2-Methylmalic acid

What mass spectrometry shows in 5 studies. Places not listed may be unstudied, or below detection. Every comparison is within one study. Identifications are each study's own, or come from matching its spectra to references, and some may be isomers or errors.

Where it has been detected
- leaf (Lactuca sativa) [2 studies]
- amniotic fluid (Homo sapiens) [1 study]
- kidney cortex (Mus musculus) [1 study]
- leaf (Panicum maximum) [1 study]

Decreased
- leaves of field-grown Panicum maximum plants; elevated CO2 (600 ppm) vs ambient CO2, 30 days: 7.5× (n=4)